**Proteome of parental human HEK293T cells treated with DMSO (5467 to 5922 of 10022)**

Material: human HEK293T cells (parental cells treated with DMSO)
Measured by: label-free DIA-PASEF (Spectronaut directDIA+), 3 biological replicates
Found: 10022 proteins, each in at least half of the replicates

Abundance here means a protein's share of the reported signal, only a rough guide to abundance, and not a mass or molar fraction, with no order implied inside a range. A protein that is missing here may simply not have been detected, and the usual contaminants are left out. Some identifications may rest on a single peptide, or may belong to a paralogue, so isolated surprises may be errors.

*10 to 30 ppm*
gene name	accession	name
ABCB8	Q9NUT2	Mitochondrial potassium channel ATP-binding subunit
ACAD8	Q9UKU7	Isobutyryl-CoA dehydrogenase, mitochondrial
AEBP2	Q6ZN18	Zinc finger protein AEBP2
ALG10	Q5BKT4	Dol-P-Glc:Glc(2)Man(9)GlcNAc(2)-PP-Dol alpha-1,2-glucosyltransferase
ALG12	Q9BV10	Dol-P-Man:Man(7)GlcNAc(2)-PP-Dol alpha-1,6-mannosyltransferase
ALG9	Q9H6U8	Alpha-1,2-mannosyltransferase ALG9
ALKBH1	Q13686	Nucleic acid dioxygenase ALKBH1
ALKBH3	Q96Q83	Alpha-ketoglutarate-dependent dioxygenase alkB homolog 3
AMD1	P17707	S-adenosylmethionine decarboxylase proenzyme
AMOTL1	Q8IY63	Angiomotin-like protein 1
ANKRD13A	Q8IZ07	Ankyrin repeat domain-containing protein 13A
ANKRD39	Q53RE8	Ankyrin repeat domain-containing protein 39
APBA1	Q02410	Amyloid-beta A4 precursor protein-binding family A member 1
APC	P25054	Adenomatous polyposis coli protein
APEX2	Q9UBZ4	DNA-(apurinic or apyrimidinic site) endonuclease 2
APH1A	Q96BI3	Gamma-secretase subunit APH-1A
ARB2A	Q8WUF8	Cotranscriptional regulator ARB2A
ARHGAP19	Q14CB8	Rho GTPase-activating protein 19
ARHGAP29	Q52LW3	Rho GTPase-activating protein 29
ARHGAP45	Q92619	Rho GTPase-activating protein 45
ARL6IP6	Q8N6S5	ADP-ribosylation factor-like protein 6-interacting protein 6
ARSA	P15289	Arylsulfatase A
ASB3	Q9Y575	Ankyrin repeat and SOCS box protein 3
ASNSD1	Q9NWL6	Asparagine synthetase domain-containing protein 1
ATF2	P15336	Cyclic AMP-dependent transcription factor ATF-2
ATG4C	Q96DT6	Cysteine protease ATG4C
ATP13A3	Q9H7F0	Polyamine-transporting ATPase 13A3
AURKAIP1	Q9NWT8	Small ribosomal subunit protein mS38
B3GALT6	Q96L58	Beta-1,3-galactosyltransferase 6
B4GALT1	P15291	Beta-1,4-galactosyltransferase 1
BAD	Q92934	Bcl2-associated agonist of cell death
BAP1	Q92560	Ubiquitin carboxyl-terminal hydrolase BAP1
BARD1	Q99728	BRCA1-associated RING domain protein 1
BCL2L12	Q9HB09	Bcl-2-like protein 12
BECN1	Q14457	Beclin-1
BIRC2	Q13490	Baculoviral IAP repeat-containing protein 2
BLTP2	Q14667	Bridge-like lipid transfer protein family member 2
BMPER	Q8N8U9	BMP-binding endothelial regulator protein
BRF1	Q92994	Transcription factor IIIB 90 kDa subunit
BRMS1L	Q5PSV4	Breast cancer metastasis-suppressor 1-like protein
BRPF3	Q9ULD4	Bromodomain and PHD finger-containing protein 3
BTBD2	Q9BX70	BTB/POZ domain-containing protein 2
C1D	Q13901	Nuclear nucleic acid-binding protein C1D
C1GALT1C1	Q96EU7	C1GALT1-specific chaperone 1
C2orf69	Q8N8R5	Mitochondrial protein C2orf69
C3orf20	Q8ND61	Uncharacterized protein C3orf20
C3orf38	Q5JPI3	Uncharacterized protein C3orf38
C6orf47	O95873	Uncharacterized protein C6orf47
C9orf72	Q96LT7	Guanine nucleotide exchange factor C9orf72
CABIN1	Q9Y6J0	Calcineurin-binding protein cabin-1
CACTIN	Q8WUQ7	Splicing factor Cactin
CAMKK2	Q96RR4	Calcium/calmodulin-dependent protein kinase kinase 2
CAMSAP1	Q5T5Y3	Calmodulin-regulated spectrin-associated protein 1
CBR4	Q8N4T8	3-oxoacyl-[acyl-carrier-protein] reductase
CCDC102A	Q96A19	Coiled-coil domain-containing protein 102A
CCDC138	Q96M89	Coiled-coil domain-containing protein 138
CCDC186	Q7Z3E2	Coiled-coil domain-containing protein 186
CCNDBP1	O95273	Cyclin-D1-binding protein 1
CCNF	P41002	Cyclin-F
CCNL2	Q96S94	Cyclin-L2
CDCA2	Q69YH5	Cell division cycle-associated protein 2
CDCA7	Q9BWT1	Cell division cycle-associated protein 7
CDCA7L	Q96GN5	Cell division cycle-associated 7-like protein
CDK17	Q00537	Cyclin-dependent kinase 17
CDK5RAP2	Q96SN8	CDK5 regulatory subunit-associated protein 2
CENPE	Q02224	Centromere-associated protein E
CENPU	Q71F23	Centromere protein U
CEP135	Q66GS9	Centrosomal protein of 135 kDa
CETN3	O15182	Centrin-3
CGN	Q9P2M7	Cingulin
CIAO3	Q9H6Q4	Cytosolic iron-sulfur assembly component 3
CLASRP	Q8N2M8	CLK4-associating serine/arginine rich protein
CLDND1	Q9NY35	Claudin domain-containing protein 1
CLK2	P49760	Dual specificity protein kinase CLK2
CNNM4	Q6P4Q7	Metal transporter CNNM4
CNOT6L	Q96LI5	CCR4-NOT transcription complex subunit 6-like
CNPY4	Q8N129	Protein canopy homolog 4
CNTN1	Q12860	Contactin-1
COA1	Q9GZY4	Cytochrome c oxidase assembly factor 1 homolog
COLEC12	Q5KU26	Collectin-12
COMMD5	Q9GZQ3	COMM domain-containing protein 5
COMMD6	Q7Z4G1	COMM domain-containing protein 6
COX18	Q8N8Q8	Cytochrome c oxidase assembly protein COX18, mitochondrial
CPAP	Q9HC77	Centrosomal P4.1-associated protein
CRAT	P43155	Carnitine O-acetyltransferase
CRBN	Q96SW2	Protein cereblon
CROT	Q9UKG9	Peroxisomal carnitine O-octanoyltransferase
CRTC1	Q6UUV9	CREB-regulated transcription coactivator 1
CTSL	P07711	Procathepsin L
CYB561A3	Q8NBI2	Lysosomal membrane ascorbate-dependent ferrireductase CYB561A3
CYLD	Q9NQC7	Ubiquitin carboxyl-terminal hydrolase CYLD
DCP1B	Q8IZD4	mRNA-decapping enzyme 1B
DENND4A	Q7Z401	C-myc promoter-binding protein
DHRS13	Q6UX07	Dehydrogenase/reductase SDR family member 13
DIRAS1	O95057	GTP-binding protein Di-Ras1
DMAC2	Q9NW81	Distal membrane-arm assembly complex protein 2
DNM3	Q9UQ16	Dynamin-3
DNTTIP1	Q9H147	Deoxynucleotidyltransferase terminal-interacting protein 1
DONSON	Q9NYP3	Protein downstream neighbor of Son
DPH6	Q7L8W6	Diphthine--ammonia ligase
DUSP19	Q8WTR2	Dual specificity protein phosphatase 19
DXO	O77932	Decapping and exoribonuclease protein
DYNC2I1	Q8WVS4	Cytoplasmic dynein 2 intermediate chain 1
E2F4	Q16254	Transcription factor E2F4
EBAG9	O00559	Receptor-binding cancer antigen expressed on SiSo cells
EEF2K	O00418	Eukaryotic elongation factor 2 kinase
EFHD1	Q9BUP0	EF-hand domain-containing protein D1
EIF2AK4	Q9P2K8	eIF-2-alpha kinase GCN2
EMB	Q6PCB8	Embigin
EML2	O95834	Echinoderm microtubule-associated protein-like 2
ENSEMBL:ENSBTAP00000014147	ENSEMBL:ENSBTAP00000014147	taurus) 12 kDa protein
EPB41L5	Q9HCM4	Band 4.1-like protein 5
EPPK1	P58107	Epiplakin
EVI5	O60447	Ecotropic viral integration site 5 protein homolog
EXO1	Q9UQ84	Exonuclease 1
EXTL2	Q9UBQ6	Exostosin-like 2
FAAP100	Q0VG06	Fanconi anemia core complex-associated protein 100
FAM117B	Q6P1L5	Protein FAM117B
FAM168A	Q92567	Protein FAM168A
FAM76A	Q8TAV0	Protein FAM76A
FAM83H	Q6ZRV2	Protein FAM83H
FAM8A1	Q9UBU6	Protein FAM8A1
FAR2	Q96K12	Fatty acyl-CoA reductase 2
FARP2	O94887	FERM, ARHGEF and pleckstrin domain-containing protein 2
FAT1	Q14517	Protocadherin Fat 1
FBXL3	Q9UKT7	F-box/LRR-repeat protein 3
FBXO33	Q7Z6M2	F-box only protein 33
FBXO42	Q6P3S6	F-box only protein 42
FBXO44	Q9H4M3	F-box only protein 44
FEZ2	Q9UHY8	Fasciculation and elongation protein zeta-2
FHIP2A	Q5W0V3	FHF complex subunit HOOK interacting protein 2A
FMNL2	Q96PY5	Formin-like protein 2
FNBP1L	Q5T0N5	Formin-binding protein 1-like
FOXJ3	Q9UPW0	Forkhead box protein J3
FOXP1	Q9H334	Forkhead box protein P1
FOXRED2	Q8IWF2	FAD-dependent oxidoreductase domain-containing protein 2
FREM2	Q5SZK8	FRAS1-related extracellular matrix protein 2
FSD1	Q9BTV5	Fibronectin type III and SPRY domain-containing protein 1
FYN	P06241	Tyrosine-protein kinase Fyn
GAB1	Q13480	GRB2-associated-binding protein 1
GALK2	Q01415	N-acetylgalactosamine kinase
GDPGP1	Q6ZNW5	GDP-D-glucose phosphorylase 1
GFOD2	Q3B7J2	Glucose-fructose oxidoreductase domain-containing protein 2
GIT2	Q14161	ARF GTPase-activating protein GIT2
GLCE	O94923	D-glucuronyl C5-epimerase
GMEB2	Q9UKD1	Glucocorticoid modulatory element-binding protein 2
GON4L	Q3T8J9	GON-4-like protein
GPAT3	Q53EU6	Glycerol-3-phosphate acyltransferase 3
GPC3	P51654	Glypican-3
GPS2	Q13227	G protein pathway suppressor 2
GPSM1	Q86YR5	G-protein-signaling modulator 1
GRAMD1A	Q96CP6	Protein Aster-A
GRAMD1C	Q8IYS0	Protein Aster-C
GSE1	Q14687	Genetic suppressor element 1
GSTA4	O15217	Glutathione S-transferase A4
GTPBP2	Q9BX10	GTP-binding protein 2
GTSF1	Q8WW33	Gametocyte-specific factor 1
GXYLT1	Q4G148	Glucoside xylosyltransferase 1
HDDC3	Q8N4P3	Guanosine-3',5'-bis(diphosphate) 3'-pyrophosphohydrolase MESH1
HELB	Q8NG08	DNA helicase B
HERC1	Q15751	Probable E3 ubiquitin-protein ligase HERC1
HJURP	Q8NCD3	Holliday junction recognition protein
HMG20B	Q9P0W2	SWI/SNF-related matrix-associated actin-dependent regulator of chromatin subfamily E member 1-related
HOXA13	P31271	Homeobox protein Hox-A13
HOXB6	P17509	Homeobox protein Hox-B6
HPS3	Q969F9	BLOC-2 complex member HPS3
IFIT1	P09914	Antiviral innate immune response effector IFIT1
IPPK	Q9H8X2	Inositol-pentakisphosphate 2-kinase
IREB2	P48200	Iron-responsive element-binding protein 2
ISG20L2	Q9H9L3	Interferon-stimulated 20 kDa exonuclease-like 2
ISL1	P61371	Insulin gene enhancer protein ISL-1
ITGA6	P23229	Integrin alpha-6
KAT14	Q9H8E8	Cysteine-rich protein 2-binding protein
KAT2A	Q92830	Histone acetyltransferase KAT2A
KBTBD6	Q86V97	Kelch repeat and BTB domain-containing protein 6
KCTD1	Q719H9	BTB/POZ domain-containing protein KCTD1
KDELR1	P24390	ER lumen protein-retaining receptor 1
KDM2B	Q8NHM5	Lysine-specific demethylase 2B
KDM7A	Q6ZMT4	Lysine-specific demethylase 7A
KIF1C	O43896	Kinesin-like protein KIF1C
KIF20B	Q96Q89	Kinesin-like protein KIF20B
KIF3B	O15066	Kinesin-like protein KIF3B
KIFAP3	Q92845	Kinesin-associated protein 3
KLHDC2	Q9Y2U9	Kelch domain-containing protein 2
KLHDC3	Q9BQ90	Kelch domain-containing protein 3
KLHL22	Q53GT1	Kelch-like protein 22
KLHL7	Q8IXQ5	Kelch-like protein 7
KMT2B	Q9UMN6	Histone-lysine N-methyltransferase 2B
KYAT1	Q16773	Kynurenine--oxoglutarate transaminase 1
L3MBTL3	Q96JM7	Lethal(3)malignant brain tumor-like protein 3
LAMTOR5	O43504	Ragulator complex protein LAMTOR5
LDAH	Q9H6V9	Lipid droplet-associated hydrolase
LDLR	P01130	Low-density lipoprotein receptor
LENG9	Q96B70	Leukocyte receptor cluster member 9
LETMD1	Q6P1Q0	LETM1 domain-containing protein 1
LGALS7	P47929	Galectin-7
LIN9	Q5TKA1	Protein lin-9 homolog
LMCD1	Q9NZU5	LIM and cysteine-rich domains protein 1
LRRC14	Q15048	Leucine-rich repeat-containing protein 14
LRRC20	Q8TCA0	Leucine-rich repeat-containing protein 20
LRRC8C	Q8TDW0	Volume-regulated anion channel subunit LRRC8C
MAF1	Q9H063	Repressor of RNA polymerase III transcription MAF1 homolog
MAGI3	Q5TCQ9	Membrane-associated guanylate kinase, WW and PDZ domain-containing protein 3
MAN1B1	Q9UKM7	Endoplasmic reticulum mannosyl-oligosaccharide 1,2-alpha-mannosidase
MANBA	O00462	Beta-mannosidase
MANEA	Q5SRI9	Glycoprotein endo-alpha-1,2-mannosidase
MAOA	P21397	Amine oxidase [flavin-containing] A
MAP2K5	Q13163	Dual specificity mitogen-activated protein kinase kinase 5
MBTD1	Q05BQ5	MBT domain-containing protein 1
MCUR1	Q96AQ8	Mitochondrial calcium uniporter regulator 1
MED6	O75586	Mediator of RNA polymerase II transcription subunit 6
METTL21A	Q8WXB1	Protein N-lysine methyltransferase METTL21A
METTL2A	Q96IZ6	tRNA N(3)-cytidine methyltransferase METTL2A
MIB1	Q86YT6	E3 ubiquitin-protein ligase MIB1
MIS12	Q9H081	Protein MIS12 homolog
MLYCD	O95822	Malonyl-CoA decarboxylase, mitochondrial
MND1	Q9BWT6	Meiotic nuclear division protein 1 homolog
MOCS3	O95396	Adenylyltransferase and sulfurtransferase MOCS3
MRTFA	Q969V6	Myocardin-related transcription factor A
MSRA	Q9UJ68	Mitochondrial peptide methionine sulfoxide reductase
MT-CYB	P00156	Cytochrome b
MTARC2	Q969Z3	Mitochondrial amidoxime reducing component 2
MTFR2	Q6P444	Mitochondrial fission regulator 2
MTG2	Q9H4K7	Mitochondrial ribosome-associated GTPase 2
MYADM	Q96S97	Myeloid-associated differentiation marker
NADK	O95544	NAD kinase
NANP	Q8TBE9	N-acylneuraminate-9-phosphatase
NARF	Q9UHQ1	Nuclear prelamin A recognition factor
NBEAL1	Q6ZS30	Neurobeachin-like protein 1
NDUFAF5	Q5TEU4	Arginine-hydroxylase NDUFAF5, mitochondrial
NDUFV3	P56181	NADH dehydrogenase [ubiquinone] flavoprotein 3, mitochondrial
NEK3	P51956	Serine/threonine-protein kinase Nek3
NFATC3	Q12968	Nuclear factor of activated T-cells, cytoplasmic 3
NFKB2	Q00653	Nuclear factor NF-kappa-B p100 subunit
NHSL1	Q5SYE7	NHS-like protein 1
NME6	O75414	Nucleoside diphosphate kinase 6
NR2C2AP	Q86WQ0	Nuclear receptor 2C2-associated protein
NR3C1	P04150	Glucocorticoid receptor
NSD2	O96028	Histone-lysine N-methyltransferase NSD2
NUDT10	Q8NFP7	Diphosphoinositol polyphosphate phosphohydrolase 3-alpha
NUDT2	P50583	Bis(5'-nucleosyl)-tetraphosphatase [asymmetrical]
NUMBL	Q9Y6R0	Numb-like protein
NXT1	Q9UKK6	NTF2-related export protein 1
ODF2	Q5BJF6	Outer dense fiber protein 2
OLFM2	O95897	Noelin-2
ONECUT2	O95948	One cut domain family member 2
OS9	Q13438	Protein OS-9
OSGEPL1	Q9H4B0	tRNA N6-adenosine threonylcarbamoyltransferase, mitochondrial
PABIR1	Q96E09	PPP2R1A-PPP2R2A-interacting phosphatase regulator 1
PABIR2	Q7Z309	PABIR family member 2
PAFAH2	Q99487	Platelet-activating factor acetylhydrolase 2, cytoplasmic
PAG1	Q9NWQ8	Phosphoprotein associated with glycosphingolipid-enriched microdomains 1
PALM	O75781	Paralemmin-1
PAN2	Q504Q3	PAN2-PAN3 deadenylation complex catalytic subunit PAN2
PARL	Q9H300	Presenilin-associated rhomboid-like protein, mitochondrial
PARS2	Q7L3T8	Probable proline--tRNA ligase, mitochondrial
PCGF3	Q3KNV8	Polycomb group RING finger protein 3
PDCD7	Q8N8D1	Programmed cell death protein 7
PDE5A	O76074	cGMP-specific 3',5'-cyclic phosphodiesterase
PEA15	Q15121	Astrocytic phosphoprotein PEA-15
PEX10	O60683	Peroxisome biogenesis factor 10
PEX19	P40855	Peroxisomal biogenesis factor 19
PHLDB1	Q86UU1	Pleckstrin homology-like domain family B member 1
PHYH	O14832	Phytanoyl-CoA dioxygenase, peroxisomal
PI4K2B	Q8TCG2	Phosphatidylinositol 4-kinase type 2-beta
PIAS1	O75925	E3 SUMO-protein ligase PIAS1
PIK3AP1	Q6ZUJ8	Phosphoinositide 3-kinase adapter protein 1
PITPNC1	Q9UKF7	Cytoplasmic phosphatidylinositol transfer protein 1
PJA2	O43164	E3 ubiquitin-protein ligase Praja-2
PKN3	Q6P5Z2	Serine/threonine-protein kinase N3
PLA2G15	Q8NCC3	Lysosomal phospholipase A and acyltransferase
PLCH1	Q4KWH8	1-phosphatidylinositol 4,5-bisphosphate phosphodiesterase eta-1
PLEKHA1	Q9HB21	Pleckstrin homology domain-containing family A member 1
PLEKHF1	Q96S99	Pleckstrin homology domain-containing family F member 1
PLEKHG1	Q9ULL1	Pleckstrin homology domain-containing family G member 1
PLXNA1	Q9UIW2	Plexin-A1
PNISR	Q8TF01	Arginine/serine-rich protein PNISR
PNKP	Q96T60	Bifunctional polynucleotide phosphatase/kinase
PNPLA2	Q96AD5	Patatin-like phospholipase domain-containing protein 2
PNPLA6	Q8IY17	Patatin-like phospholipase domain-containing protein 6
POFUT2	Q9Y2G5	GDP-fucose protein O-fucosyltransferase 2
POLR2M	P0CAP2	DNA-directed RNA polymerase II subunit GRINL1A
PPCDC	Q96CD2	Phosphopantothenoylcysteine decarboxylase
PPP1R13L	Q8WUF5	RelA-associated inhibitor
PPP1R3D	O95685	Protein phosphatase 1 regulatory subunit 3D
PPP2R5A	Q15172	Serine/threonine-protein phosphatase 2A 56 kDa regulatory subunit alpha isoform
PPP4R4	Q6NUP7	Serine/threonine-protein phosphatase 4 regulatory subunit 4
PRAME	P78395	Melanoma antigen preferentially expressed in tumors
PRKAB2	O43741	5'-AMP-activated protein kinase subunit beta-2
PRKD3	O94806	Serine/threonine-protein kinase D3
PRKRIP1	Q9H875	PRKR-interacting protein 1
PRMT6	Q96LA8	Protein arginine N-methyltransferase 6
PRMT9	Q6P2P2	Protein arginine N-methyltransferase 9
PROSER1	Q86XN7	Proline and serine-rich protein 1
PRPF18	Q99633	Pre-mRNA-splicing factor 18
PSMG4	Q5JS54	Proteasome assembly chaperone 4
PTCD2	Q8WV60	Pentatricopeptide repeat-containing protein 2, mitochondrial
PTP4A1	Q93096	Protein tyrosine phosphatase type IVA 1
PTPMT1	Q8WUK0	Phosphatidylglycerophosphatase and protein-tyrosine phosphatase 1
PTPN12	Q05209	Tyrosine-protein phosphatase non-receptor type 12
PTPRA	P18433	Receptor-type tyrosine-protein phosphatase alpha
PTS	Q03393	6-pyruvoyl tetrahydrobiopterin synthase
PUDP	Q08623	Pseudouridine-5'-phosphatase
PXK	Q7Z7A4	PX domain-containing protein kinase-like protein
RAB11FIP5	Q9BXF6	Rab11 family-interacting protein 5
RAB22A	Q9UL26	Ras-related protein Rab-22A
RAB2B	Q8WUD1	Ras-related protein Rab-2B
RAD51	Q06609	DNA repair protein RAD51 homolog 1
RAD54L2	Q9Y4B4	Helicase ARIP4
RADIL	Q96JH8	Ras-associating and dilute domain-containing protein
RAP2A	P10114	Ras-related protein Rap-2a
RAPGEF1	Q13905	Rap guanine nucleotide exchange factor 1
RBPMS	Q93062	RNA-binding protein with multiple splicing
RBPMS2	Q6ZRY4	RNA-binding protein with multiple splicing 2
RBSN	Q9H1K0	Rabenosyn-5
RCAN1	P53805	Calcipressin-1
REEP6	Q96HR9	Receptor expression-enhancing protein 6
RIPOR1	Q6ZS17	Rho family-interacting cell polarization regulator 1
RLF	Q13129	Zinc finger protein Rlf
RMI1	Q9H9A7	RecQ-mediated genome instability protein 1
RNF10	Q8N5U6	E3 ubiquitin-protein ligase RNF10
RNF169	Q8NCN4	E3 ubiquitin-protein ligase RNF169
RNF25	Q96BH1	E3 ubiquitin-protein ligase RNF25
RNF5	Q99942	E3 ubiquitin-protein ligase RNF5
RNF7	Q9UBF6	RING-box protein 2
RNPC3	Q96LT9	RNA-binding region-containing protein 3
RP9	Q8TA86	Retinitis pigmentosa 9 protein
RPP25	Q9BUL9	Ribonuclease P protein subunit p25
RPUSD4	Q96CM3	Pseudouridylate synthase RPUSD4, mitochondrial
RTKN2	Q8IZC4	Rhotekin-2
RTN2	O75298	Reticulon-2
RUSF1	Q96GQ5	RUS family member 1
RYBP	Q8N488	RING1 and YY1-binding protein
SAP30	O75446	Histone deacetylase complex subunit SAP30
SCD5	Q86SK9	Stearoyl-CoA desaturase 5
SEC14L1	Q92503	SEC14-like protein 1
SELENOK	Q9Y6D0	Selenoprotein K
SELENOS	Q9BQE4	Selenoprotein S
SEPSECS	Q9HD40	O-phosphoseryl-tRNA(Sec) selenium transferase
SERGEF	Q9UGK8	Secretion-regulating guanine nucleotide exchange factor
SERINC1	Q9NRX5	Serine incorporator 1
SESN1	Q9Y6P5	Sestrin-1
SESN3	P58005	Sestrin-3
SESTD1	Q86VW0	SEC14 domain and spectrin repeat-containing protein 1
SETMAR	Q53H47	Histone-lysine N-methyltransferase SETMAR
SETX	Q7Z333	Probable helicase senataxin
SFT2D2	O95562	Vesicle transport protein SFT2B
SFXN3	Q9BWM7	Sideroflexin-3
SH3GL2	Q99962	Endophilin-A1
SIPA1	Q96FS4	Signal-induced proliferation-associated protein 1
SIRT3	Q9NTG7	NAD-dependent protein deacetylase sirtuin-3, mitochondrial
SKA2	Q8WVK7	Spindle and kinetochore-associated protein 2
SLC12A9	Q9BXP2	Solute carrier family 12 member 9
SLC1A3	P43003	Excitatory amino acid transporter 1
SLC20A2	Q08357	Sodium-dependent phosphate transporter 2
SLC25A14	O95258	Brain mitochondrial carrier protein 1
SLC25A25	Q6KCM7	Mitochondrial adenyl nucleotide antiporter SLC25A25
SLC25A46	Q96AG3	Mitochondrial outer membrane protein SLC25A46
SLC26A2	P50443	Sulfate transporter
SLC31A1	O15431	High affinity copper uptake protein 1
SLC35A2	P78381	UDP-galactose translocator
SLC35F2	Q8IXU6	Solute carrier family 35 member F2
SLC38A2	Q96QD8	Sodium-coupled neutral amino acid symporter 2
SLC4A7	Q9Y6M7	Sodium bicarbonate cotransporter 3
SLC9A6	Q92581	Sodium/hydrogen exchanger 6
SLU7	O95391	Pre-mRNA-splicing factor SLU7
SMURF1	Q9HCE7	E3 ubiquitin-protein ligase SMURF1
SNTB1	Q13884	Beta-1-syntrophin
SNX15	Q9NRS6	Sorting nexin-15
SNX30	Q5VWJ9	Sorting nexin-30
SORBS3	O60504	Vinexin
SORL1	Q92673	Sortilin-related receptor
SPOP	O43791	Speckle-type POZ protein
SPPL2A	Q8TCT8	Signal peptide peptidase-like 2A
SRSF8	Q9BRL6	Serine/arginine-rich splicing factor 8
STC2	O76061	Stanniocalcin-2
STIL	Q15468	SCL-interrupting locus protein
STIM2	Q9P246	Stromal interaction molecule 2
STK33	Q9BYT3	Serine/threonine-protein kinase 33
STK38L	Q9Y2H1	Serine/threonine-protein kinase 38-like
STX17	P56962	Syntaxin-17
STX6	O43752	Syntaxin-6
SURF1	Q15526	Surfeit locus protein 1
SURF6	O75683	Surfeit locus protein 6
TAB2	Q9NYJ8	TGF-beta-activated kinase 1 and MAP3K7-binding protein 2
TADA1	Q96BN2	Transcriptional adapter 1
TADA2B	Q86TJ2	Transcriptional adapter 2-beta
TAF1B	Q53T94	TATA box-binding protein-associated factor RNA polymerase I subunit B
TAF5L	O75529	TAF5-like RNA polymerase II p300/CBP-associated factor-associated factor 65 kDa subunit 5L
TANC2	Q9HCD6	Protein TANC2
TAOK2	Q9UL54	Serine/threonine-protein kinase TAO2
TAOK3	Q9H2K8	Serine/threonine-protein kinase TAO3
TBC1D17	Q9HA65	TBC1 domain family member 17
TBC1D22A	Q8WUA7	TBC1 domain family member 22A
TBCEL	Q5QJ74	Tubulin-specific chaperone cofactor E-like protein
TCF20	Q9UGU0	Transcription factor 20
TCP11L1	Q9NUJ3	T-complex protein 11-like protein 1
TDRD3	Q9H7E2	Tudor domain-containing protein 3
TFDP1	Q14186	Transcription factor Dp-1
TGIF1	Q15583	Homeobox protein TGIF1
TJAP1	Q5JTD0	Tight junction-associated protein 1
TLK1	Q9UKI8	Serine/threonine-protein kinase tousled-like 1
TMEM115	Q12893	Transmembrane protein 115
TMEM126B	Q8IUX1	Complex I assembly factor TMEM126B, mitochondrial
TMEM131	Q92545	Transmembrane protein 131
TMEM164	Q5U3C3	Transmembrane protein 164
TMEM179B	Q7Z7N9	Transmembrane protein 179B
TMEM35A	Q53FP2	Novel acetylcholine receptor chaperone
TP53I3	Q53FA7	Quinone oxidoreductase PIG3
TRAF7	Q6Q0C0	E3 ubiquitin-protein ligase TRAF7
TRIM3	O75382	Tripartite motif-containing protein 3
TRIM32	Q13049	E3 ubiquitin-protein ligase TRIM32
TRPC4AP	Q8TEL6	Short transient receptor potential channel 4-associated protein
TSC1	Q92574	Hamartin
TSPAN7	P41732	Tetraspanin-7
TTC33	Q6PID6	Tetratricopeptide repeat protein 33
TTL	Q8NG68	Tubulin--tyrosine ligase
TTPAL	Q9BTX7	Alpha-tocopherol transfer protein-like
TUT1	Q9H6E5	Speckle targeted PIP5K1A-regulated poly(A) polymerase
TYSND1	Q2T9J0	Peroxisomal leader peptide-processing protease
TYW5	A2RUC4	tRNA wybutosine-synthesizing protein 5
UBE3D	Q7Z6J8	E3 ubiquitin-protein ligase E3D
UBN1	Q9NPG3	Ubinuclein-1
UBTD2	Q8WUN7	Ubiquitin domain-containing protein 2
UIMC1	Q96RL1	BRCA1-A complex subunit RAP80
UNC13B	O14795	Protein unc-13 homolog B
USE1	Q9NZ43	Vesicle transport protein USE1
USP25	Q9UHP3	Ubiquitin carboxyl-terminal hydrolase 25
USP32	Q8NFA0	Ubiquitin carboxyl-terminal hydrolase 32
UVRAG	Q9P2Y5	UV radiation resistance-associated gene protein
VAMP8	Q9BV40	Vesicle-associated membrane protein 8
VHL	P40337	von Hippel-Lindau disease tumor suppressor
WASH6P	Q9NQA3	WAS protein family homolog 6
WDR45	Q9Y484	WD repeat domain phosphoinositide-interacting protein 4
WDR83	Q9BRX9	WD repeat domain-containing protein 83
WRAP73	Q9P2S5	WD repeat-containing protein WRAP73
WRN	Q14191	Bifunctional 3'-5' exonuclease/ATP-dependent helicase WRN
YIPF3	Q9GZM5	Protein YIPF3
ZBED4	O75132	Zinc finger BED domain-containing protein 4
ZBTB21	Q9ULJ3	Zinc finger and BTB domain-containing protein 21
ZBTB34	Q8NCN2	Zinc finger and BTB domain-containing protein 34
ZBTB44	Q8NCP5	Zinc finger and BTB domain-containing protein 44
ZBTB5	O15062	Zinc finger and BTB domain-containing protein 5
ZCCHC17	Q9NP64	Zinc finger CCHC domain-containing protein 17
ZCCHC4	Q9H5U6	rRNA N(6)-adenosine-methyltransferase ZCCHC4
ZFAND1	Q8TCF1	AN1-type zinc finger protein 1
ZFYVE26	Q68DK2	Zinc finger FYVE domain-containing protein 26
ZMYM1	Q5SVZ6	Zinc finger MYM-type protein 1
ZNF106	Q9H2Y7	Zinc finger protein 106
ZNF143	P52747	Zinc finger protein 143
ZNF277	Q9NRM2	Zinc finger protein 277
ZNF431	Q8TF32	Zinc finger protein 431
ZNF507	Q8TCN5	Zinc finger protein 507
ZNF512B	Q96KM6	Zinc finger protein 512B
ZNF574	Q6ZN55	Zinc finger protein 574
ZNF609	O15014	Zinc finger protein 609